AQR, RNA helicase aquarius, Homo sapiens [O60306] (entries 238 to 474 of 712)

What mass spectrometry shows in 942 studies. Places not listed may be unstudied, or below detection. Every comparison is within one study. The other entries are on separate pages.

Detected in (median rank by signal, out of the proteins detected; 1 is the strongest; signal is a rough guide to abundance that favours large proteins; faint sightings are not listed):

• LS174T cells: rank 1600 of 4700 (2 studies, 880 to 2400)
• SaOS-2 cells: rank 1700 of 5400 (2 studies, 1400 to 2100)
• HCT116 cells: rank 1800 of 5700 (28 studies, middle half 1500 to 2300)
• conventional CD4+ T cells: rank 1300 of 3000 (1 study)
• HFFF-TERT fibroblasts (Homo sapiens with human cytomegalovirus): rank 1800 of 5800 (1 study)
• sonicate fluid: rank 1300 of 2700 (1 study)
• liver sinusoidal endothelial cells: rank 2000 of 6800 (1 study)
• A375 cells: rank 1900 of 6000 (13 studies, middle half 1200 to 2100)
• kidney tubular epithelial cells: rank 2300 of 9200 (1 study)
• chronic lymphocytic leukemia cells: rank 1500 of 3800 (3 studies, 1400 to 2400)
• HFFF-TERT fibroblasts (Homo sapiens with Human betaherpesvirus 5): rank 2000 of 7000 (2 studies, 1200 to 2800)
• testis: rank 1800 of 5700 (1 study)
• Calu-3 cells: rank 2100 of 7400 (2 studies, 1500 to 2600)
• NCI-H838 cells: rank 1400 of 3100 (1 study)
• NCI-H2030 cells: rank 1800 of 5600 (2 studies, 1600 to 2000)
• OCI-AML3 cells: rank 1600 of 4300 (3 studies, 1400 to 2700)
• neural stem cells: rank 2200 of 8400 (2 studies, 1400 to 3100)
• neural progenitor cells: rank 2100 of 7300 (3 studies, 1700 to 2700)
• Ishikawa cells: rank 1800 of 5400 (2 studies, 970 to 2600)
• RPMI-8226 cells: rank 1900 of 6200 (2 studies, 1500 to 2400)
• SW1990 cells: rank 2000 of 7000 (1 study)
• BT-474 cells: rank 1900 of 5800 (4 studies, 540 to 2600)
• HEK293T cells: rank 1800 of 5500 (39 studies, middle half 1500 to 2100)
• RS4;11 cells: rank 1900 of 5800 (1 study)
• regulatory T cells: rank 1400 of 3100 (1 study)
• LUHMES cells: rank 1700 of 4700 (2 studies, 1400 to 2000)
• NCI-H1975 cells: rank 1800 of 5500 (2 studies, 1700 to 1900)
• 143B cells: rank 1700 of 4500 (1 study)
• low-density neutrophils: rank 1400 of 3200 (1 study)
• OCI-AML2 cells: rank 1800 of 5200 (2 studies, 1700 to 1900)
• Expi293F cells: rank 1400 of 3400 (1 study)
• MOLM-13 cells: rank 1700 of 4800 (4 studies, 1200 to 2200)
• SW620 cells: rank 2000 of 6500 (5 studies, 1200 to 2600)
• gastric cancer cell lines: rank 2200 of 7500 (1 study)
• transplanted colon organoids: rank 1700 of 4700 (1 study)
• T cells: rank 1600 of 4200 (6 studies, 790 to 2000)
• HFFF-TERT fibroblasts: rank 2100 of 6900 (2 studies, 1900 to 2200)
• SW1463 cells: rank 2300 of 8600 (1 study)
• HFFF-TERT fibroblasts (Homo sapiens with Vaccinia virus): rank 2100 of 6900 (2 studies, 1900 to 2300)
• H441 cells: rank 2200 of 7600 (3 studies, 1900 to 3400)
• HCCLM3 cells: rank 1900 of 5800 (1 study)
• U2OS cells: rank 1900 of 5400 (17 studies, middle half 1400 to 2200)
• urothelial cells: rank 2200 of 7500 (1 study)
• trophectoderm-like cells: rank 2400 of 8600 (1 study)
• U-87 MG cells: rank 2200 of 7400 (3 studies, 1300 to 3000)
• MM.1S cells: rank 2000 of 5900 (7 studies, 680 to 2300)
• KARPAS-45 cells: rank 1500 of 3400 (1 study)
• A549 cells: rank 2100 of 6500 (24 studies, middle half 1600 to 2700)
• NCI-H660 cells: rank 2500 of 9500 (1 study)
• medulloblastoma tumor: rank 2300 of 8300 (1 study)
• CD3+ T cells: rank 1400 of 3100 (1 study)
• Caco-2 cells: rank 1900 of 5200 (5 studies, 1500 to 2600)
• urothelial tumor cells: rank 1600 of 3700 (1 study)
• A549-ACE2 cells: rank 2000 of 5700 (3 studies, 900 to 3500)
• organotypic epidermis: rank 2100 of 6700 (1 study)
• brain microvascular endothelial cells: rank 1800 of 4900 (5 studies, 1300 to 4300)
• intestine: rank 1300 of 2600 (1 study)
• EBC-1 cells: rank 2200 of 7100 (1 study)
• NLF cells: rank 1600 of 3600 (1 study)
• SK-N-BE(2) cells: rank 2100 of 6600 (2 studies, 930 to 3300)
• mesenchymal stem cells: rank 2200 of 6900 (2 studies, 1800 to 2600)
• glioblastoma stem cells: rank 1400 of 2900 (2 studies, 1300 to 1500)
• iPSC-derived cardiomyocytes: rank 2100 of 6200 (5 studies, 1500 to 3300)
• HK-2 cells: rank 1800 of 4600 (2 studies, 1500 to 2100)
• HT-29 cells: rank 2200 of 7100 (6 studies, 1100 to 2300)
• KM12 cells: rank 2000 of 5500 (2 studies, 1500 to 2500)
• HMC3 cells: rank 2400 of 8100 (2 studies, 2300 to 2500)
• patient-derived glioblastoma cells: rank 1700 of 4100 (1 study)
• cancer-associated fibroblasts: rank 2200 of 6700 (2 studies, 1200 to 3100)
• OMM2.3 cells: rank 1500 of 3300 (1 study)
• lung adenocarcinoma cells: rank 2300 of 7100 (2 studies, 1000 to 3500)
• HFFF2 cells: rank 2200 of 6700 (1 study)
• colorectal cancer organoids: rank 2100 of 6300 (2 studies, 1600 to 2700)
• foreskin fibroblasts: rank 2300 of 7200 (1 study)
• MDA-MB-231 cells: rank 1900 of 4900 (31 studies, middle half 1400 to 2500)
• PEER cells: rank 1600 of 3400 (1 study)
• NCI-H292 cells: rank 2100 of 6000 (1 study)
• HUVEC-CS cells: rank 2100 of 5900 (1 study)
• LOUCY cells: rank 1600 of 3600 (1 study)
• SUP-T1 cells: rank 1500 of 3100 (1 study)
• 92-1 cells: rank 1500 of 2900 (1 study)
• U251 cells: rank 2200 of 6600 (2 studies, 2100 to 2400)
• DLD-1 cells: rank 1900 of 4600 (7 studies, 1200 to 2200)
• CD4+ CAR-T cells: rank 2000 of 5100 (1 study)
• iPSC-derived myoblasts: rank 2100 of 5700 (1 study)
• A549-ACE2 cells (Homo sapiens with Severe acute respiratory syndrome coronavirus 2): rank 2100 of 5700 (3 studies, 1100 to 3300)
• naive pluripotent stem cells: rank 1800 of 4300 (1 study)
• MCF10A cells: rank 2300 of 6800 (6 studies, 610 to 3100)
• NCI-H1650 cells: rank 1600 of 3300 (1 study)
• metastatic pancreatic ductal adenocarcinoma tumor: rank 2300 of 7000 (1 study)
• MDA-MB-435 cells: rank 1300 of 2000 (1 study)
• HD-MB03 cells: rank 1800 of 4300 (2 studies, 1500 to 2100)
• NCH82 cells: rank 1400 of 2600 (1 study)
• WPMY-1 cells: rank 1600 of 3100 (1 study)
• pancreatic islets: rank 2100 of 5800 (2 studies, 1700 to 2600)
• H460 cells: rank 1900 of 4800 (2 studies, 1900 to 2000)
• kidney organoids: rank 1800 of 4200 (1 study)
• T2 cells: rank 1900 of 4700 (1 study)
• mesangial cells: rank 2300 of 6800 (1 study)
• glioblastoma cells: rank 2000 of 5000 (4 studies, 1700 to 3300)
• MV4-11 cells: rank 2300 of 6300 (6 studies, 1400 to 3600)
• double-positive cells: rank 2200 of 5800 (1 study)
• patient-derived tumoroids: rank 2300 of 6600 (1 study)
• QBI-293 cells: rank 2400 of 7000 (1 study)
• neurons: rank 2200 of 5800 (1 study)
• N/TERT keratinocytes: rank 2000 of 4700 (1 study)
• prostate tumor orthograft (Homo sapiens with Mus musculus): rank 1600 of 3000 (1 study)
• CCRF-CEM cells: rank 1700 of 3600 (1 study)
• SK-N-SH cells (Homo sapiens with Severe acute respiratory syndrome coronavirus 2): rank 2000 of 4600 (1 study)
• MOLT-16 cells: rank 1700 of 3400 (1 study)
• HT-1080 cells: rank 2100 of 5000 (5 studies, 970 to 2700)
• granulosa cells: rank 2100 of 5200 (2 studies, 1800 to 2400)
• NBL-S cells: rank 1800 of 3900 (1 study)
• IGROV1 cells: rank 2100 of 5200 (1 study)
• P12-ICHIKAWA cells: rank 1700 of 3300 (1 study)
• pancreatic stellate cells: rank 1900 of 4200 (1 study)
• pancreatic neuroendocrine neoplasm: rank 2500 of 7000 (1 study)
• cortical organoids: rank 2100 of 4900 (3 studies, 1900 to 3200)
• SK-N-SH cells: rank 1700 of 3300 (1 study)
• SKOV3-IP1 cells: rank 2300 of 6300 (1 study)
• LNCaP cells: rank 2300 of 6000 (7 studies, 1100 to 2300)
• Panc-1 cells: rank 2400 of 6600 (5 studies, 1700 to 3000)
• THP-1 macrophages: rank 2100 of 4900 (5 studies, 1700 to 2500)
• AC16 cells: rank 2400 of 6500 (2 studies, 1800 to 2900)
• HepG2 cells: rank 2300 of 6000 (20 studies, middle half 1700 to 2500)
• umbilical vein endothelial cells: rank 2300 of 5900 (3 studies, 1600 to 2400)
• activated CD4+ T cells: rank 1800 of 3400 (1 study)
• Kasumi-1 cells: rank 2000 of 4500 (3 studies, 1700 to 2600)
• kidney: rank 2200 of 5400 (2 studies, 1900 to 2500)
• diffuse intrinsic pontine glioma cells: rank 1500 of 2600 (1 study)
• anterior lens capsule: rank 2200 of 5500 (1 study)
• KM12C cells: rank 2500 of 6800 (1 study)
• HEL cells: rank 2200 of 5500 (1 study)
• PC-3 cells: rank 2400 of 6400 (9 studies, middle half 2100 to 2900)
• hTERT RPE-1 cells: rank 2600 of 7100 (3 studies, 1800 to 3100)
• MEG-01 cells: rank 2600 of 7300 (2 studies, 1700 to 3500)
• AML cells: rank 2300 of 5800 (4 studies, 810 to 3100)
• WM239A cells: rank 2600 of 7200 (1 study)
• melanoma: rank 2600 of 7300 (3 studies, 2200 to 2800)
• JHOC-5 cells: rank 2500 of 6900 (2 studies, 2500 to 2600)
• HSB-2 cells: rank 1800 of 3300 (1 study)
• Huh7 xenograft tumor (Homo sapiens with Mus musculus): rank 2000 of 4400 (1 study)
• breast tumor: rank 2100 of 4600 (5 studies, 1900 to 2500)
• pluripotent stem cells: rank 2300 of 5600 (1 study)
• HCT-15 cells: rank 2300 of 5400 (1 study)
• KMS-34 cells: rank 2100 of 4700 (1 study)
• AGS cells: rank 2200 of 5300 (3 studies, 2000 to 2700)
• pleura: rank 2300 of 5500 (1 study)
• HFF-1 cells: rank 2300 of 5400 (3 studies, 2000 to 3300)
• exocrine pancreas: rank 2600 of 6700 (1 study)
• HepAD38 cells: rank 2100 of 4400 (1 study)
• AC16 cells (Homo sapiens with Severe acute respiratory syndrome coronavirus 2): rank 2100 of 4400 (1 study)
• H1688 cells: rank 1500 of 2200 (1 study)
• UPMD2 cells: rank 1800 of 3200 (1 study)
• prostate cancer organoids: rank 2700 of 7100 (1 study)
• liver metastasis: rank 2600 of 7000 (1 study)
• H1299 cells: rank 2700 of 7300 (3 studies, 500 to 3000)
• EGI-1 cells: rank 2400 of 5800 (1 study)
• HMy2.C1R cells: rank 2800 of 7700 (1 study)
• H9 embryonic stem cells: rank 2100 of 4600 (1 study)
• Caco-2 cells (Homo sapiens with Severe acute respiratory syndrome coronavirus 2): rank 2300 of 5100 (4 studies, 1600 to 2700)
• SEM cells: rank 2900 of 8100 (1 study)
• glioma stem cells: rank 2700 of 7000 (3 studies, 1900 to 3600)
• pancreatic duct-like organoids: rank 2300 of 5200 (2 studies, 2000 to 2600)
• cultured adipocytes: rank 2500 of 6000 (1 study)
• SK-OV-3 cells: rank 2300 of 4900 (2 studies, 1900 to 2600)
• monocytes (Homo sapiens with Zika virus): rank 1700 of 2800 (1 study)
• mobilized peripheral blood CD34+ cells: rank 2900 of 8300 (1 study)
• iPSC-derived podocytes: rank 1900 of 3400 (1 study)
• iPSC-derived astrocytes (Homo sapiens with JC polyomavirus): rank 2800 of 7600 (1 study)
• stem cell-derived islets: rank 2200 of 4700 (1 study)
• frontal lobe: rank 1800 of 3000 (1 study)
• HPNE cells: rank 2300 of 4900 (1 study)
• triple-negative breast cancer cells: rank 1600 of 2300 (1 study)
• HPB-ALL cells: rank 1900 of 3200 (1 study)
• colorectal adenoma: rank 2400 of 5200 (2 studies, 2100 to 2600)
• astrocytes (Homo sapiens with Human immunodeficiency virus 1 with Severe acute respiratory syndrome coronavirus 2): rank 2500 of 5600 (1 study)
• ES-2 cells: rank 2300 of 4800 (1 study)
• skin-derived mast cells: rank 2100 of 4100 (1 study)
• placenta barrier model: rank 2800 of 7000 (1 study)
• ovarian tumor: rank 2800 of 7300 (3 studies, 2700 to 4000)
• astrocytes: rank 2500 of 5600 (1 study)
• iPSC-derived cardioids: rank 2200 of 4600 (1 study)
• cerebral organoids: rank 2600 of 6100 (7 studies, 1200 to 3900)
• KM12SM cells: rank 2700 of 6700 (1 study)
• epithelial cells: rank 1800 of 2900 (1 study)
• MD55A3 cells: rank 2900 of 7700 (1 study)
• HBEC3-KT cells: rank 2300 of 4600 (1 study)
• SK-N-SH cells (Homo sapiens with West Nile virus): rank 1900 of 3200 (1 study)
• keratinocytes: rank 2200 of 4300 (3 studies, 2100 to 2900)
• valve interstitial cells: rank 2900 of 7600 (1 study)
• DKFZ-BT66 cells: rank 2600 of 5700 (1 study)
• induced regulatory T cells: rank 2000 of 3500 (1 study)
• A375R cells: rank 2500 of 5600 (1 study)
• hepatocytes: rank 2400 of 5200 (2 studies, 2300 to 2500)
• astrocytes (Homo sapiens with Severe acute respiratory syndrome coronavirus 2): rank 2500 of 5600 (1 study)
• imBMEP-A cells: rank 2000 of 3500 (1 study)
• SQ20B cells: rank 1900 of 3200 (1 study)
• KGN cells: rank 2300 of 4600 (2 studies, 2100 to 2500)
• MUTZ-3 cells: rank 2200 of 4200 (1 study)
• A549 cells (Homo sapiens with Severe acute respiratory syndrome coronavirus 2): rank 2300 of 4500 (3 studies, 1600 to 2400)
• colorectal tumor: rank 3100 of 8000 (2 studies, 2200 to 4000)
• SiHa cells (Homo sapiens with Human papillomavirus type 16): rank 2200 of 3900 (1 study)
• RCC4 cells: rank 2800 of 6300 (1 study)
• A1847 cells: rank 2300 of 4400 (1 study)
• ECRF24 cells: rank 2000 of 3300 (1 study)
• thyroid gland: rank 2200 of 4100 (2 studies, 1500 to 3000)
• NT2-D1 cells: rank 2400 of 4800 (1 study)
• CD8+ T cells: rank 1800 of 2600 (1 study)
• NIH:OVCAR-3 cells: rank 2400 of 4900 (1 study)
• bladder cancer cell lines: rank 2400 of 4900 (1 study)
• articular chondrocytes: rank 3000 of 7200 (1 study)
• SK-N-SH cells (Homo sapiens with Japanese encephalitis virus): rank 2000 of 3200 (1 study)
• HSC-6 cells: rank 2000 of 3200 (1 study)
• H1792 cells: rank 1900 of 2900 (1 study)
• blood neutrophils: rank 2000 of 3100 (3 studies, 1000 to 2300)
• synovial membrane: rank 2900 of 7000 (1 study)
• skin: rank 2600 of 5200 (3 studies, 2000 to 3500)
• leukemic stem/progenitor cells: rank 3200 of 7800 (1 study)
• iPSC-derived astrocytes: rank 2900 of 6800 (4 studies, 2400 to 3900)
• hepatic progenitor cells: rank 2100 of 3400 (1 study)
• endothelial cells: rank 2300 of 4300 (1 study)
• CHLA-266 cells: rank 1900 of 2700 (1 study)
• dermal microvascular endothelial cells: rank 2900 of 6700 (2 studies, 2500 to 3400)
• AMO-1 cells: rank 2600 of 5300 (1 study)
• CuFi-5 cells: rank 2200 of 3700 (1 study)
• iPSC-derived neurons: rank 3000 of 6800 (6 studies, 1300 to 4300)
• telencephalic organoids: rank 2800 of 5900 (1 study)
• 2-cell embryo: rank 2800 of 6100 (1 study)
• HGEK-16 gingival keratinocytes (Homo sapiens with Aggregatibacter aphrophilus with Aggregatibacter actinomycetemcomitans): rank 2100 of 3300 (1 study)
• liver spheroids: rank 2800 of 5900 (1 study)
• SK-MEL-239 cells: rank 2500 of 4700 (1 study)
• DU145 cells: rank 2900 of 6200 (2 studies, 2200 to 3600)
• adipose-derived stem cells: rank 2000 of 3100 (1 study)
• SeAx cells: rank 2200 of 3500 (1 study)
• BJ-5ta cells: rank 3000 of 6400 (1 study)
• brain endothelial cells: rank 3400 of 8500 (1 study)